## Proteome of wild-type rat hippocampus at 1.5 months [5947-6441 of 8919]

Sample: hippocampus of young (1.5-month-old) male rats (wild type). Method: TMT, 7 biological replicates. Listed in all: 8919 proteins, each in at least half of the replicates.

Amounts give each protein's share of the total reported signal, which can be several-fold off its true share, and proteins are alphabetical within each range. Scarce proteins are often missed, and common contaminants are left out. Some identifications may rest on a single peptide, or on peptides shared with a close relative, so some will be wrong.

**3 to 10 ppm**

  Aadat
  Abcg2
  Abi3
  Abtb2
  Acbd4
  Accs
  Ace2
  Acer3
  Acp1
  Ada
  Adam15
  Adamts4
  Adat2
  Adgra1
  Adipor1
  Ago3
  Ahctf1
  Aifm2
  Akap11
  Akap8
  Alg9
  Alkbh8
  Alox15
  Ankrd34b
  Ankrd49
  Ankrd50
  Aqp1
  Arap3
  Arc
  Arg2
  Arhgap20
  Arhgap6
  Arhgef3
  Arhgef4
  Arl6ip4
  Armcx4
  Atp11a
  Atp11b
  Atp7b
  Atp9b
  Atraid
  Atxn1
  Azi2
  B4galnt1
  B4gat1
  Bbln
  Bbs7
  Bcl2l2
  Bcl9l
  Bfar
  Bnip2
  Bnip3l
  Bod1
  Bpnt1
  Brap
  Brix1
  C9h2orf88
  Caap1
  Cables1
  Cachd1
  Cacna1c
  Cacng4
  Camkmt
  Camta2
  Cant1
  Cartpt
  Cav2
  Cblb
  Cbr4
  Ccdc134
  Ccdc149
  Ccdc30
  Ccnt2
  Cd38
  Cd74
  Cd86
  Cdc123
  Cdc42se1
  Cdk19
  Cdk20
  Cdk5r2
  Cdkn2aip
  Cdkn2aipnl
  Cdkn2c
  Cgref1
  Chat
  Chd2
  Chpf
  Chrm2
  Ciao2b
  Cldn9
  Cln8
  Clrn2
  Cntn5
  Cntnap5b
  Coa4
  Coq4
  Cox4i2
  Cpne9
  Creld2
  Crip3
  Crtc2
  Crtc3
  Csnk1g2
  Csrnp1
  Cstf1
  Ctdp1
  Ctdsp1
  Ctnnal1
  Ctss
  Cuedc1
  Cux1
  Cwc27
  Cx3cl1
  Cxcl12
  Cyp20a1
  Dchs1
  Dcn
  Dcp2
  Dcun1d2
  Ddx18
  Degs1
  Dennd2a
  Desi1
  Dffa
  Dglucy
  Dhx38
  Dhx8
  Dmap1
  Dnajc9
  Dnmbp
  Dph5
  Dr1
  Drp2
  Dyrk3
  Edem3
  Eeig1
  Eif1ad
  Eif2ak4
  Eif2s3y
  Elovl1
  Elovl2
  Emg1
  Entpd5
  Entpd6
  Eomes
  Epha3
  Ephb1
  Epm2a
  Esam
  Evi2a
  Exoc3l2
  Exosc8
  Extl3
  Fads6
  Faim
  Fam167b
  Fam168a
  Fam217b
  Fam234a
  Fam8a1
  Far1
  Fbln5
  Fbxl4
  Fbxo42
  Fbxw9
  Fcer1g
  Fcho1
  Fchsd2
  Fcrl2
  Fhip2b
  Fkbp10
  Flywch1
  Foxo1
  Fras1
  Frg1
  Frs2
  Frzb
  Fuca2
  Gabrg1
  Galnt9
  Gbp7
  Gdpd5
  Gga2
  Ghdc
  Gjb6
  Glcci1
  Glra2
  Gnl3
  Gon7
  Gorasp1
  Gpat3
  Gpc6
  Gpnmb
  Gpr139
  Gpr155
  Gpr180
  Gpr31
  Gpr89b
  Gprin2
  Gramd2b
  Grid2
  Grik5
  Grn
  Gstm2
  Gtf3c2
  Gtf3c3
  Gtpbp4
  Hacd2
  Haus6
  Hdac3
  Hectd2
  Hexd
  Hikeshi
  Hpf1
  Hyi
  Icmt
  Idnk
  Ifi47
  Ift27
  Ift56
  Igfbp5
  Igfn1
  Igsf3
  Ikbkg
  Inhca
  Ino80
  Ints4
  Iqgap3
  Ireb2
  Irgm
  Isg15
  Itfg2
  Jagn1
  Jund
  Kat7
  Kcnb2
  Kcnd1
  Kcnh1
  Kcnh7
  Kcnj9
  Kcnn2
  Keap1
  Khdc4
  Khdrbs2
  Khk
  Kiaa2012
  Klhl36
  Klhl4
  Klhl7
  Kpna2
  Kxd1
  Lamtor5
  Ldhd
  Ldlrap1
  Lgals3bp
  Lgi4
  Limk1
  Lipt1
  Lmx1a
  LOC100910067
  Lrfn3
  Lrfn5
  Lsg1
  Lyz1
  Man2a1
  Mboat2
  Mcm3ap
  Mdm1
  Mea1
  Mef2d
  Mettl22
  Mindy3
  Mme
  Mmtag2
  Mpp7
  Mprip
  Mpv17l
  Mrc1
  Mrc2
  Mrm3
  Mrpl33
  Mrpl50
  Mrpl52
  Mrps2
  Mrps21l
  Msh2
  Mt-nd4l
  Mt1m
  Mtcl1
  Mturn
  Mtus1
  Mx3
  Myof
  Naa38
  Naaladl1
  Nadsyn1
  Ncbp3
  Ncor1
  Nhp2
  Niban1
  Ninj1
  Nipbl
  Nmd3
  Nme7
  Nmnat3
  Nol6
  Nop10
  Npc2
  Npepl1
  Nprl3
  Nr3c2
  Nrbf2
  Nrcam
  Nsd3
  Nt5m
  Ntan1
  Nudt15
  Nup188
  Nup43
  Nxph1
  Ocln
  Ogfod3
  Orai1
  Ostc
  P2ry12
  Pak6
  Paqr4
  Paqr9
  Parp12
  Paxx
  Pcif1
  Pde4dip
  Pdgfra
  Pdlim1
  Pggt1b
  Phf6
  Pid1
  Pigm
  Plxna3
  Plxnb3
  Pom121
  Ppp1r14c
  Ppp2r2b
  Prkcq
  Prkd1
  Prmt7
  Prorp
  Psme3
  Psme4
  Ptprm
  Ptprr
  Ptpru
  Pttg1ip
  Pwp1
  Pyurf
  Qprt
  R3hcc1
  Rab3gap2
  Ralgps1
  Rasip1
  Rassf2
  Rbm15b
  Rbm3
  Rell1
  Rfc1
  Rfc3
  Rgcc
  Rhoq
  Rims4
  Riok3
  Riox1
  Rlig1
  Rnf126
  Rnf130
  Rnf41
  Rorc
  Rpl30l1
  Rplp2l3
  Rpp40
  Rps6kb1
  RragB
  Rusc2
  S1pr5
  Samd12
  Sanbr
  Selenok
  Selenot
  Sema4f
  Sema6b
  Sema6d
  Senp7
  Serpinb9d
  Sesn3
  Setbp1
  Sh3bgrl2
  Slain1
  Slain2
  Slc17a8
  Slc2a5
  Slc43a1
  Slc6a2
  Slc6a4
  Smarcc1
  Smg5
  Smim18
  Smpd4
  Smyd2
  Snrnp27
  Sorbs1
  Sorcs1
  Sos2
  Spcs1
  Spg21
  Spns1
  Spock3
  Spry2
  Ssr2
  Stag2
  Stard9
  Sybu
  Syt4
  Syt6
  Tbc1d25
  Tbc1d8b
  Tbxas1
  Tdrd3
  Tent4b
  Tepsin
  Terf2
  Tex10
  Tgfbr1
  Thoc3
  Timm22
  Timm23-ps8
  Tmem121b
  Tmem135
  Tmem177
  Tmem181
  Tmem19
  Tmem192
  Tmem198
  Tmem205
  Tmem229a
  Tmem258b
  Tmem259
  Tmem62
  Tmem67
  Tmub1
  Tnks
  Tor1b
  Trabd
  Traf6
  Trak1
  Tram1
  Ttbk2
  Ttc33
  Ttc4
  Ttc9c
  Txndc15
  Txnl4b
  Txnrd2
  Txnrd3
  Ube2e3
  Ubp1
  Ubtd1
  Unc79
  Unkl
  Uri1
  Usp13
  Usp20
  Usp22
  Utp15
  Utp18
  Vps9d1
  Vsir
  Vstm2a
  Vxn
  Wbp4
  Wdr35
  Wdr6
  Wdtc1
  Xiap
  Yipf3
  Zbtb11
  Zc3h13
  Zdbf2
  Zdhhc3
  Zdhhc9
  Zfp598
  Zfp644
  Zfyve16
  Zhx3
  Znf830
  Znfx1